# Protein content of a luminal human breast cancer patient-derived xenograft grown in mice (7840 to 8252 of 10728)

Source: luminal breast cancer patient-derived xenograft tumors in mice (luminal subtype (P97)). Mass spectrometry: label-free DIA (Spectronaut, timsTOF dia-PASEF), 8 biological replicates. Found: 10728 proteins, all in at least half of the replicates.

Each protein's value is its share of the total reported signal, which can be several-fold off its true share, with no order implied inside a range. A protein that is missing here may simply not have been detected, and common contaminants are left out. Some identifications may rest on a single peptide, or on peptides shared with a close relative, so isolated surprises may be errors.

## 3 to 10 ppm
- A1bg Alpha-1B-glycoprotein from Mus musculus
- A2ML1 Alpha-2-macroglobulin-like protein 1 from Homo sapiens
- ABCB8 Mitochondrial potassium channel ATP-binding subunit from Homo sapiens
- Abcd3 ATP-binding cassette sub-family D member 3 from Mus musculus
- ABHD4 (Lyso)-N-acylphosphatidylethanolamine lipase from Homo sapiens
- Acat2 Acetyl-CoA acetyltransferase, cytosolic from Mus musculus
- ACTR3B Actin-related protein 3B from Homo sapiens
- ADCK5 Uncharacterized aarF domain-containing protein kinase 5 from Homo sapiens
- Adipoq Adiponectin from Mus musculus
- AGAP1 Arf-GAP with GTPase, ANK repeat and PH domain-containing protein 1 from Homo sapiens
- AGAP3 Arf-GAP with GTPase, ANK repeat and PH domain-containing protein 3 from Homo sapiens
- Agpat2 1-acyl-sn-glycerol-3-phosphate acyltransferase beta from Mus musculus
- AIRIM AFG2-interacting ribosome maturation factor from Homo sapiens
- AK4 Adenylate kinase 4, mitochondrial from Homo sapiens
- AKAP11 A-kinase anchor protein 11 from Homo sapiens
- Akap8 A-kinase anchor protein 8 from Mus musculus
- Akr1c13 Aldo-keto reductase family 1 member C13 from Mus musculus
- ALG6 Dolichyl pyrophosphate Man9GlcNAc2 alpha-1,3-glucosyltransferase from Homo sapiens
- Alyref THO complex subunit 4 from Mus musculus
- Amdhd2 N-acetylglucosamine-6-phosphate deacetylase from Mus musculus
- Ampd3 AMP deaminase 3 from Mus musculus
- ANGEL2 Protein angel homolog 2 from Homo sapiens
- ANKRD27 Ankyrin repeat domain-containing protein 27 from Homo sapiens
- ANKRD54 Ankyrin repeat domain-containing protein 54 from Homo sapiens
- ANPEP Aminopeptidase N from Homo sapiens
- Arfgap1 ADP-ribosylation factor GTPase-activating protein 1 from Mus musculus
- ARHGAP10 Rho GTPase-activating protein 10 from Homo sapiens
- ARHGAP21 Rho GTPase-activating protein 21 from Homo sapiens
- ARLN Sarcoplasmic/endoplasmic reticulum calcium ATPase regulator ARLN from Homo sapiens
- ARMC9 LisH domain-containing protein ARMC9 from Homo sapiens
- ARSB Arylsulfatase B from Homo sapiens
- AS3MT Arsenite methyltransferase from Homo sapiens
- ATAT1 Alpha-tubulin N-acetyltransferase 1 from Homo sapiens
- ATF7 Cyclic AMP-dependent transcription factor ATF-7 from Homo sapiens
- ATL1 Atlastin-1 from Homo sapiens
- ATRIP ATR-interacting protein from Homo sapiens
- B3glct Beta-1,3-glucosyltransferase from Mus musculus
- BASP1 Brain acid soluble protein 1 from Homo sapiens
- Bckdha 2-oxoisovalerate dehydrogenase subunit alpha, mitochondrial from Mus musculus
- BCL9 B-cell CLL/lymphoma 9 protein from Homo sapiens
- BCOR BCL-6 corepressor from Homo sapiens
- BPGM Bisphosphoglycerate mutase from Homo sapiens
- Bpnt1 3'(2'),5'-bisphosphate nucleotidase 1 from Mus musculus
- BRPF3 Bromodomain and PHD finger-containing protein 3 from Homo sapiens
- Btk Tyrosine-protein kinase BTK from Mus musculus
- C1GALT1C1 C1GALT1-specific chaperone 1 from Homo sapiens
- C1orf52 UPF0690 protein C1orf52 from Homo sapiens
- C2orf72 Uncharacterized protein C2orf72 from Homo sapiens
- C3 Complement C3 from Homo sapiens
- C8a Complement component C8 alpha chain from Mus musculus
- CABLES1 CDK5 and ABL1 enzyme substrate 1 from Homo sapiens
- CALCOCO2 Calcium-binding and coiled-coil domain-containing protein 2 from Homo sapiens
- CAMLG Guided entry of tail-anchored proteins factor CAMLG from Homo sapiens
- Cbfb Core-binding factor subunit beta from Mus musculus
- CCDC127 Coiled-coil domain-containing protein 127 from Homo sapiens
- CCDC83 Coiled-coil domain-containing protein 83 from Homo sapiens
- CCND1 G1/S-specific cyclin-D1 from Homo sapiens
- CCNYL1 Cyclin-Y-like protein 1 from Homo sapiens
- Cd47 Leukocyte surface antigen CD47 from Mus musculus
- CD59 CD59 glycoprotein from Homo sapiens
- Cdc42bpb Serine/threonine-protein kinase MRCK beta from Mus musculus
- Cdk17 Cyclin-dependent kinase 17 from Mus musculus
- Cdk4 Cyclin-dependent kinase 4 from Mus musculus
- Celsr2 Cadherin EGF LAG seven-pass G-type receptor 2 from Mus musculus
- CEP78 Centrosomal protein of 78 kDa from Homo sapiens
- Cfap418 Cilia- and flagella-associated protein 418 from Mus musculus
- Chchd2 Coiled-coil-helix-coiled-coil-helix domain-containing protein 2 from Mus musculus
- Chrna4 Neuronal acetylcholine receptor subunit alpha-4 from Mus musculus
- CHTF8 Chromosome transmission fidelity protein 8 homolog from Homo sapiens
- Cirbp Cold-inducible RNA-binding protein from Mus musculus
- Col8a1 Collagen alpha-1(VIII) chain from Mus musculus
- Commd7 COMM domain-containing protein 7 from Mus musculus
- COP1 E3 ubiquitin-protein ligase COP1 from Homo sapiens
- Cox7a2l Cytochrome c oxidase subunit 7A2-like, mitochondrial from Mus musculus
- Cpsf1 Cleavage and polyadenylation specificity factor subunit 1 from Mus musculus
- CREB3L4 Cyclic AMP-responsive element-binding protein 3-like protein 4 from Homo sapiens
- CRPPA D-ribitol-5-phosphate cytidylyltransferase from Homo sapiens
- Cryab Alpha-crystallin B chain from Mus musculus
- CRYBG3 Very large A-kinase anchor protein from Homo sapiens
- Csnk2a2 Casein kinase II subunit alpha' from Mus musculus
- CTIF CBP80/20-dependent translation initiation factor from Homo sapiens
- CTSL Procathepsin L from Homo sapiens
- CUEDC1 CUE domain-containing protein 1 from Homo sapiens
- Cwf19l1 CWF19-like protein 1 from Mus musculus
- D2HGDH D-2-hydroxyglutarate dehydrogenase, mitochondrial from Homo sapiens
- Dag1 Dystroglycan 1 from Mus musculus
- Dazap1 DAZ-associated protein 1 from Mus musculus
- DDR1 Epithelial discoidin domain-containing receptor 1 from Homo sapiens
- DHX33 ATP-dependent RNA helicase DHX33 from Homo sapiens
- DNMBP Dynamin-binding protein from Homo sapiens
- DNMT3B DNA (cytosine-5)-methyltransferase 3B from Homo sapiens
- Dock7 Dedicator of cytokinesis protein 7 from Mus musculus
- DUSP9 Dual specificity protein phosphatase 9 from Homo sapiens
- ECD Protein ecdysoneless homolog from Homo sapiens
- Echdc2 Enoyl-CoA hydratase domain-containing protein 2, mitochondrial from Mus musculus
- Ehbp1l1 EH domain-binding protein 1-like protein 1 from Mus musculus
- Ehd3 EH domain-containing protein 3 from Mus musculus
- EHHADH Peroxisomal bifunctional enzyme from Homo sapiens
- EIF4E3 Eukaryotic translation initiation factor 4E type 3 from Homo sapiens
- Eif4g3 Eukaryotic translation initiation factor 4 gamma 3 from Mus musculus
- Elane Neutrophil elastase from Mus musculus
- Enpp1 Ectonucleotide pyrophosphatase/phosphodiesterase family member 1 from Mus musculus
- ENTPD6 Ectonucleoside triphosphate diphosphohydrolase 6 from Homo sapiens
- EPHB4 Ephrin type-B receptor 4 from Homo sapiens
- ERGIC2 Endoplasmic reticulum-Golgi intermediate compartment protein 2 from Homo sapiens
- ERI1 3'-5' exoribonuclease 1 from Homo sapiens
- ESPL1 Separin from Homo sapiens
- ETNK1 Ethanolamine kinase 1 from Homo sapiens
- EXO1 Exonuclease 1 from Homo sapiens
- EXPH5 Exophilin-5 from Homo sapiens
- Fabp3 Fatty acid-binding protein, heart from Mus musculus
- Fadd FAS-associated death domain protein from Mus musculus
- FAM111A Serine protease FAM111A from Homo sapiens
- FAM111B Serine protease FAM111B from Homo sapiens
- Fam118a Protein FAM118A from Mus musculus
- FAM185A Protein FAM185A from Homo sapiens
- FAM83D Protein FAM83D from Homo sapiens
- FANCD2 Fanconi anemia group D2 protein from Homo sapiens
- FASTKD1 FAST kinase domain-containing protein 1, mitochondrial from Homo sapiens
- FASTKD3 FAST kinase domain-containing protein 3, mitochondrial from Homo sapiens
- Fbxo22 F-box only protein 22 from Mus musculus
- FBXW5 F-box/WD repeat-containing protein 5 from Homo sapiens
- Fez2 Fasciculation and elongation protein zeta-2 from Mus musculus
- Fgd2 FYVE, RhoGEF and PH domain-containing protein 2 from Mus musculus
- FHIP1A FHF complex subunit HOOK-interacting protein 1A from Homo sapiens
- FLRT3 Leucine-rich repeat transmembrane protein FLRT3 from Homo sapiens
- FRMD4A FERM domain-containing protein 4A from Homo sapiens
- FRMPD2 FERM and PDZ domain-containing protein 2 from Homo sapiens
- FRY Protein furry homolog from Homo sapiens
- GABPB1 GA-binding protein subunit beta-1 from Homo sapiens
- Galm Galactose mutarotase from Mus musculus
- Gclc Glutamate--cysteine ligase catalytic subunit from Mus musculus
- GDE1 Glycerophosphodiester phosphodiesterase 1 from Homo sapiens
- GDPD3 Lysophospholipase D GDPD3 from Homo sapiens
- Gfpt1 Glutamine--fructose-6-phosphate aminotransferase [isomerizing] 1 from Mus musculus
- Gga1 ADP-ribosylation factor-binding protein GGA1 from Mus musculus
- GGT6 Glutathione hydrolase 6 from Homo sapiens
- Gigyf2 GRB10-interacting GYF protein 2 from Mus musculus
- GKAP1 G kinase-anchoring protein 1 from Homo sapiens
- Gli3 Transcriptional activator GLI3 from Mus musculus
- Gmppa Mannose-1-phosphate guanylyltransferase regulatory subunit alpha from Mus musculus
- Gna11 Guanine nucleotide-binding protein subunit alpha-11 from Mus musculus
- GPAT3 Glycerol-3-phosphate acyltransferase 3 from Homo sapiens
- GPATCH4 G patch domain-containing protein 4 from Homo sapiens
- Gps1 COP9 signalosome complex subunit 1 from Mus musculus
- GRAMD4 GRAM domain-containing protein 4 from Homo sapiens
- GRHL1 Grainyhead-like protein 1 homolog from Homo sapiens
- GRN Progranulin from Homo sapiens
- Grn Progranulin from Mus musculus
- GTF2H3 General transcription factor IIH subunit 3 from Homo sapiens
- Gulp1 PTB domain-containing engulfment adapter protein 1 from Mus musculus
- H1-1 Histone H1.1 from Mus musculus
- H1-3 Histone H1.3 from Mus musculus
- H2-Aa H-2 class II histocompatibility antigen, A-D alpha chain from Mus musculus
- HAUS2 HAUS augmin-like complex subunit 2 from Homo sapiens
- HERPUD1 Homocysteine-responsive endoplasmic reticulum-resident ubiquitin-like domain member 1 protein from Homo sapiens
- HHIPL2 HHIP-like protein 2 from Homo sapiens
- HOMER1 Homer protein homolog 1 from Homo sapiens
- HSD17B1 17-beta-hydroxysteroid dehydrogenase type 1 from Homo sapiens
- Hspa8 Heat shock cognate 71 kDa protein from Mus musculus
- Hspb6 Heat shock protein beta-6 from Mus musculus
- Htt Huntingtin from Mus musculus
- Hyi Putative hydroxypyruvate isomerase from Mus musculus
- Iars2 Isoleucine--tRNA ligase, mitochondrial from Mus musculus
- ICMT Protein-S-isoprenylcysteine O-methyltransferase from Homo sapiens
- Idh3a Isocitrate dehydrogenase [NAD] subunit alpha, mitochondrial from Mus musculus
- IFT57 Intraflagellar transport protein 57 homolog from Homo sapiens
- Impdh2 Inosine-5'-monophosphate dehydrogenase 2 from Mus musculus
- ING2 Inhibitor of growth protein 2 from Homo sapiens
- INPP5A Inositol polyphosphate-5-phosphatase A from Homo sapiens
- Irf3 Interferon regulatory factor 3 from Mus musculus
- JADE3 Protein Jade-3 from Homo sapiens
- KATNA1 Katanin p60 ATPase-containing subunit A1 from Homo sapiens
- KBTBD7 Kelch repeat and BTB domain-containing protein 7 from Homo sapiens
- KCTD17 BTB/POZ domain-containing protein KCTD17 from Homo sapiens
- KIDINS220 Kinase D-interacting substrate of 220 kDa from Homo sapiens
- Klc4 Kinesin light chain 4 from Mus musculus
- KLHDC7A Kelch domain-containing protein 7A from Homo sapiens
- Klhl41 Kelch-like protein 41 from Mus musculus
- KMT2A Histone-lysine N-methyltransferase 2A from Homo sapiens
- KNSTRN Small kinetochore-associated protein from Homo sapiens
- KTI12 Protein KTI12 homolog from Homo sapiens
- KXD1 KxDL motif-containing protein 1 from Homo sapiens
- KYAT3 Kynurenine--oxoglutarate transaminase 3 from Homo sapiens
- Lactb2 Endoribonuclease LACTB2 from Mus musculus
- Lamtor2 Ragulator complex protein LAMTOR2 from Mus musculus
- LENG8 Leukocyte receptor cluster member 8 from Homo sapiens
- Limd2 LIM domain-containing protein 2 from Mus musculus
- LIMK1 LIM domain kinase 1 from Homo sapiens
- Lnpep Leucyl-cystinyl aminopeptidase from Mus musculus
- LPIN2 Phosphatidate phosphatase LPIN2 from Homo sapiens
- Lrrc26 Leucine-rich repeat-containing protein 26 from Mus musculus
- LTO1 Protein LTO1 homolog from Homo sapiens
- LUZP1 Leucine zipper protein 1 from Homo sapiens
- MAN2A1 Alpha-mannosidase 2 from Homo sapiens
- MAP3K4 Mitogen-activated protein kinase kinase kinase 4 from Homo sapiens
- Mapk1 Mitogen-activated protein kinase 1 from Mus musculus
- Masp1 Mannan-binding lectin serine protease 1 from Mus musculus
- Mavs Mitochondrial antiviral-signaling protein from Mus musculus
- Mccc1 Methylcrotonoyl-CoA carboxylase subunit alpha, mitochondrial from Mus musculus
- Mecp2 Methyl-CpG-binding protein 2 from Mus musculus
- Meioc Meiosis-specific coiled-coil domain-containing protein MEIOC from Mus musculus
- METTL21A Protein N-lysine methyltransferase METTL21A from Homo sapiens
- MEX3A RNA-binding protein MEX3A from Homo sapiens
- Mfn1 Mitofusin-1 from Mus musculus
- MGA MAX gene-associated protein from Homo sapiens
- Micall2 MICAL-like protein 2 from Mus musculus
- MINK1 Misshapen-like kinase 1 from Homo sapiens
- MNT Max-binding protein MNT from Homo sapiens
- MON1B Vacuolar fusion protein MON1 homolog B from Homo sapiens
- MPDZ Multiple PDZ domain protein from Homo sapiens
- MPLKIP M-phase-specific PLK1-interacting protein from Homo sapiens
- Mprip Myosin phosphatase Rho-interacting protein from Mus musculus
- Mre11 Double-strand break repair protein MRE11 from Mus musculus
- Mrpl49 Large ribosomal subunit protein mL49 from Mus musculus
- MT-ND2 NADH-ubiquinone oxidoreductase chain 2 from Homo sapiens
- Mtx1 Metaxin-1 from Mus musculus
- MUL1 Mitochondrial ubiquitin ligase activator of NFKB 1 from Homo sapiens
- Mustn1 Musculoskeletal embryonic nuclear protein 1 from Mus musculus
- MYL5 Myosin light chain 5 from Homo sapiens
- Myo1g Unconventional myosin-Ig from Mus musculus
- N4BP2 NEDD4-binding protein 2 from Homo sapiens
- NAA16 N-alpha-acetyltransferase 16, NatA auxiliary subunit from Homo sapiens
- NADK NAD kinase from Homo sapiens
- Naprt Nicotinate phosphoribosyltransferase from Mus musculus
- NCAM2 Neural cell adhesion molecule 2 from Homo sapiens
- NCAPH2 Condensin-2 complex subunit H2 from Homo sapiens
- NCOA7 Nuclear receptor coactivator 7 from Homo sapiens
- Ndufaf3 NADH dehydrogenase [ubiquinone] 1 alpha subcomplex assembly factor 3 from Mus musculus
- NFASC Neurofascin from Homo sapiens
- NFATC4 Nuclear factor of activated T-cells, cytoplasmic 4 from Homo sapiens
- Nfib Nuclear factor 1 B-type from Mus musculus
- NFKBIA NF-kappa-B inhibitor alpha from Homo sapiens
- Nfs1 Cysteine desulfurase from Mus musculus
- Nhlrc3 NHL repeat-containing protein 3 from Mus musculus
- NOM1 Nucleolar MIF4G domain-containing protein 1 from Homo sapiens
- Npc1 NPC intracellular cholesterol transporter 1 from Mus musculus
- Nploc4 Nuclear protein localization protein 4 homolog from Mus musculus
- Nqo1 NAD(P)H dehydrogenase [quinone] 1 from Mus musculus
- NQO1 NAD(P)H dehydrogenase [quinone] 1 from Homo sapiens
- NSMCE2 E3 SUMO-protein ligase NSE2 from Homo sapiens
- Nudt9 ADP-ribose pyrophosphatase, mitochondrial from Mus musculus
- Nup98 Nuclear pore complex protein Nup98-Nup96 from Mus musculus
- OFD1 Centriole and centriolar satellite protein OFD1 from Homo sapiens
- OGFOD1 Prolyl 3-hydroxylase OGFOD1 from Homo sapiens
- ORM2 Alpha-1-acid glycoprotein 2 from Homo sapiens
- Pafah1b3 Platelet-activating factor acetylhydrolase IB subunit alpha1 from Mus musculus
- PAXIP1 PAX-interacting protein 1 from Homo sapiens
- Pcmt1 Protein-L-isoaspartate(D-aspartate) O-methyltransferase from Mus musculus
- Pde4d 3',5'-cyclic-AMP phosphodiesterase 4D from Mus musculus
- PDE8B High affinity cAMP-specific and IBMX-insensitive 3',5'-cyclic phosphodiesterase 8B from Homo sapiens
- PDSS1 All trans-polyprenyl-diphosphate synthase PDSS1 from Homo sapiens
- PDZD2 PDZ domain-containing protein 2 from Homo sapiens
- Peak1 Inactive tyrosine-protein kinase PEAK1 from Mus musculus
- PEX11A Peroxisomal membrane protein 11A from Homo sapiens
- Pfdn5 Prefoldin subunit 5 from Mus musculus
- Pfkfb2 6-phosphofructo-2-kinase/fructose-2,6-bisphosphatase 2 from Mus musculus
- PGS1 CDP-diacylglycerol--glycerol-3-phosphate 3-phosphatidyltransferase, mitochondrial from Homo sapiens
- PHF12 PHD finger protein 12 from Homo sapiens
- PIGQ Phosphatidylinositol N-acetylglucosaminyltransferase subunit Q from Homo sapiens
- Pik3r1 Phosphatidylinositol 3-kinase regulatory subunit alpha from Mus musculus
- Pitrm1 Presequence protease, mitochondrial from Mus musculus
- PJA1 E3 ubiquitin-protein ligase Praja-1 from Homo sapiens
- PJA2 E3 ubiquitin-protein ligase Praja-2 from Homo sapiens
- Pkn2 Serine/threonine-protein kinase N2 from Mus musculus
- Plcb3 1-phosphatidylinositol 4,5-bisphosphate phosphodiesterase beta-3 from Mus musculus
- PLEK2 Pleckstrin-2 from Homo sapiens
- PLEKHH3 Pleckstrin homology domain-containing family H member 3 from Homo sapiens
- PLIN4 Perilipin-4 from Homo sapiens
- PMM1 Phosphomannomutase 1 from Homo sapiens
- Pnpo Pyridoxine-5'-phosphate oxidase from Mus musculus
- POLD4 DNA polymerase delta subunit 4 from Homo sapiens
- POLE2 DNA polymerase epsilon subunit 2 from Homo sapiens
- POMGNT2 Protein O-linked-mannose beta-1,4-N-acetylglucosaminyltransferase 2 from Homo sapiens
- POT1 Protection of telomeres protein 1 from Homo sapiens
- PPP1R13B Apoptosis-stimulating of p53 protein 1 from Homo sapiens
- PPP1R9B Neurabin-2 from Homo sapiens
- PPP2R3A Serine/threonine-protein phosphatase 2A regulatory subunit B'' subunit alpha from Homo sapiens
- Ppp5c Serine/threonine-protein phosphatase 5 from Mus musculus
- PPY Pancreatic polypeptide prohormone from Homo sapiens
- Pros1 Vitamin K-dependent protein S from Mus musculus
- PRPS1L1 Ribose-phosphate pyrophosphokinase 3 from Homo sapiens
- Prune2 Protein prune homolog 2 from Mus musculus
- Psmd3 26S proteasome non-ATPase regulatory subunit 3 from Mus musculus
- Pter N-acetyltaurine hydrolase from Mus musculus
- Ptgfrn Prostaglandin F2 receptor negative regulator from Mus musculus
- Ptgs1 Prostaglandin G/H synthase 1 from Mus musculus
- PTOV1 Prostate tumor-overexpressed gene 1 protein from Homo sapiens
- PTS 6-pyruvoyl tetrahydrobiopterin synthase from Homo sapiens
- Pwp1 Periodic tryptophan protein 1 homolog from Mus musculus
- Pxn Paxillin from Mus musculus
- Q8WUR0 Protein C19orf12 homolog from Mus musculus
- Rab3gap2 Rab3 GTPase-activating protein non-catalytic subunit from Mus musculus
- RAB3IP Rab-3A-interacting protein from Homo sapiens
- RAD9A Cell cycle checkpoint control protein RAD9A from Homo sapiens
- RASA2 Ras GTPase-activating protein 2 from Homo sapiens
- Rasip1 Ras-interacting protein 1 from Mus musculus
- Rbm12 RNA-binding protein 12 from Mus musculus
- RELL1 RELT-like protein 1 from Homo sapiens
- Rftn1 Raftlin from Mus musculus
- RFXANK DNA-binding protein RFXANK from Homo sapiens
- Ripk1 Receptor-interacting serine/threonine-protein kinase 1 from Mus musculus
- RLF Zinc finger protein Rlf from Homo sapiens
- RNF13 E3 ubiquitin-protein ligase RNF13 from Homo sapiens
- RNF220 E3 ubiquitin-protein ligase RNF220 from Homo sapiens
- RPAP2 Putative RNA polymerase II subunit B1 CTD phosphatase RPAP2 from Homo sapiens
- Rpap3 RNA polymerase II-associated protein 3 from Mus musculus
- Rsl1d1 Ribosomal L1 domain-containing protein 1 from Mus musculus
- Safb2 Scaffold attachment factor B2 from Mus musculus
- Samd4a Protein Smaug homolog 1 from Mus musculus
- SASS6 Spindle assembly abnormal protein 6 homolog from Homo sapiens
- SCAMP4 Secretory carrier-associated membrane protein 4 from Homo sapiens
- Sec14l4 SEC14-like protein 4 from Mus musculus
- SEC62 Translocation protein SEC62 from Homo sapiens
- SECISBP2 Selenocysteine insertion sequence-binding protein 2 from Homo sapiens
- SEMA3F Semaphorin-3F from Homo sapiens
- SENP7 Sentrin-specific protease 7 from Homo sapiens
- SEPSECS O-phosphoseryl-tRNA(Sec) selenium transferase from Homo sapiens
- Septin10 Septin-10 from Mus musculus
- Serhl Serine hydrolase-like protein from Mus musculus
- SERPINB7 Serpin B7 from Homo sapiens
- SGF29 SAGA-associated factor 29 from Homo sapiens
- Sh3d19 SH3 domain-containing protein 19 from Mus musculus
- SHROOM2 Protein Shroom2 from Homo sapiens
- SIPA1L2 Signal-induced proliferation-associated 1-like protein 2 from Homo sapiens
- Slc12a4 Solute carrier family 12 member 4 from Mus musculus
- Slc25a11 Mitochondrial 2-oxoglutarate/malate carrier protein from Mus musculus
- SLC25A19 Mitochondrial thiamine pyrophosphate carrier from Homo sapiens
- SLC39A14 Metal cation symporter ZIP14 from Homo sapiens
- Smcr8 Guanine nucleotide exchange protein SMCR8 from Mus musculus
- SMG9 Nonsense-mediated mRNA decay factor SMG9 from Homo sapiens
- SMPD1 Sphingomyelin phosphodiesterase from Homo sapiens
- Smpdl3a Cyclic GMP-AMP phosphodiesterase SMPDL3A from Mus musculus
- SMUG1 Single-strand selective monofunctional uracil DNA glycosylase from Homo sapiens
- Snrnp200 U5 small nuclear ribonucleoprotein 200 kDa helicase from Mus musculus
- Snw1 SNW domain-containing protein 1 from Mus musculus
- Snx8 Sorting nexin-8 from Mus musculus
- SPART Spartin from Homo sapiens
- Spcs2 Signal peptidase complex subunit 2 from Mus musculus
- SPDEF SAM pointed domain-containing Ets transcription factor from Homo sapiens
- Specc1l Cytospin-A from Mus musculus
- SPINT2 Kunitz-type protease inhibitor 2 from Homo sapiens
- SPPL2A Signal peptide peptidase-like 2A from Homo sapiens
- SRR Serine racemase from Homo sapiens
- Sting1 Stimulator of interferon genes protein from Mus musculus
- STK11IP Serine/threonine-protein kinase 11-interacting protein from Homo sapiens
- Stx7 Syntaxin-7 from Mus musculus
- Stxbp2 Syntaxin-binding protein 2 from Mus musculus
- Stxbp3 Syntaxin-binding protein 3 from Mus musculus
- SUPT7L STAGA complex 65 subunit gamma from Homo sapiens
- Susd2 Sushi domain-containing protein 2 from Mus musculus
- SYNJ2 Synaptojanin-2 from Homo sapiens
- SZT2 KICSTOR complex protein SZT2 from Homo sapiens
- TAF5 Transcription initiation factor TFIID subunit 5 from Homo sapiens
- TAF6L TAF6-like RNA polymerase II p300/CBP-associated factor-associated factor 65 kDa subunit 6L from Homo sapiens
- TANK TRAF family member-associated NF-kappa-B activator from Homo sapiens
- Taok3 Serine/threonine-protein kinase TAO3 from Mus musculus
- TBC1D2 TBC1 domain family member 2A from Homo sapiens
- Tbce Tubulin-specific chaperone E from Mus musculus
- Tbl2 Transducin beta-like protein 2 from Mus musculus
- TESMIN Tesmin from Homo sapiens
- Timm50 Mitochondrial import inner membrane translocase subunit TIM50 from Mus musculus
- TMEM102 Transmembrane protein 102 from Homo sapiens
- TMEM181 Transmembrane protein 181 from Homo sapiens
- TMEM186 Transmembrane protein 186 from Homo sapiens
- TMEM223 Transmembrane protein 223 from Homo sapiens
- TMSB15A/TMSB15B Thymosin beta-15A from Homo sapiens
- Tmx1 Thioredoxin-related transmembrane protein 1 from Mus musculus
- TMX4 Thioredoxin-related transmembrane protein 4 from Homo sapiens
- Tnfaip8 Tumor necrosis factor alpha-induced protein 8 from Mus musculus
- TNFSF13 Tumor necrosis factor ligand superfamily member 13 from Homo sapiens
- Tns2 Tensin-2 from Mus musculus
- TP53BP2 Apoptosis-stimulating of p53 protein 2 from Homo sapiens
- TRAF4 TNF receptor-associated factor 4 from Homo sapiens
- Traf5 TNF receptor-associated factor 5 from Mus musculus
- TREX1 Three-prime repair exonuclease 1 from Homo sapiens
- Trhde Thyrotropin-releasing hormone-degrading ectoenzyme from Mus musculus
- TRIM13 E3 ubiquitin-protein ligase TRIM13 from Homo sapiens
- Triobp TRIO and F-actin-binding protein from Mus musculus
- Trmt2a tRNA (uracil-5-)-methyltransferase homolog A from Mus musculus
- Trmt5 tRNA (guanine(37)-N(1))-methyltransferase from Mus musculus
- Tsc22d4 TSC22 domain family protein 4 from Mus musculus
- TTC7A Tetratricopeptide repeat protein 7A from Homo sapiens
- TTL Tubulin--tyrosine ligase from Homo sapiens
- TUFT1 Tuftelin from Homo sapiens
- Tusc1 Tumor suppressor candidate gene 1 protein homolog from Mus musculus
- Ubfd1 Ubiquitin domain-containing protein UBFD1 from Mus musculus
- UBXN2A UBX domain-containing protein 2A from Homo sapiens
- Ufd1 Ubiquitin recognition factor in ER-associated degradation protein 1 from Mus musculus
- Unk RING finger protein unkempt homolog from Mus musculus
- USP13 Ubiquitin carboxyl-terminal hydrolase 13 from Homo sapiens
- Vcpip1 Deubiquitinating protein VCPIP1 from Mus musculus
- Vnn3 Vascular non-inflammatory molecule 3 from Mus musculus
- WDHD1 WD repeat and HMG-box DNA-binding protein 1 from Homo sapiens
- WDR76 WD repeat-containing protein 76 from Homo sapiens
- WWTR1 WW domain-containing transcription regulator protein 1 from Homo sapiens
- XPA DNA repair protein complementing XP-A cells from Homo sapiens
- YAE1 Protein YAE1 homolog from Homo sapiens
- Ykt6 Synaptobrevin homolog YKT6 from Mus musculus
- ZBTB33 Transcriptional regulator Kaiso from Homo sapiens
- ZBTB40 Zinc finger and BTB domain-containing protein 40 from Homo sapiens
- Zc3hav1 Zinc finger CCCH-type antiviral protein 1 from Mus musculus
- Zc3hc1 Zinc finger C3HC-type protein 1 from Mus musculus
- ZCCHC2 Zinc finger CCHC domain-containing protein 2 from Homo sapiens
- Zcchc4 rRNA N(6)-adenosine-methyltransferase ZCCHC4 from Mus musculus
- Zcchc8 Zinc finger CCHC domain-containing protein 8 from Mus musculus
- Zfand6 AN1-type zinc finger protein 6 from Mus musculus
- ZFYVE26 Zinc finger FYVE domain-containing protein 26 from Homo sapiens
- ZNF106 Zinc finger protein 106 from Homo sapiens
- ZNF280D Zinc finger protein 280D from Homo sapiens
- ZNF574 Zinc finger protein 574 from Homo sapiens
- Znf804a Zinc finger protein 804A from Mus musculus
- ZXDC Zinc finger protein ZXDC from Homo sapiens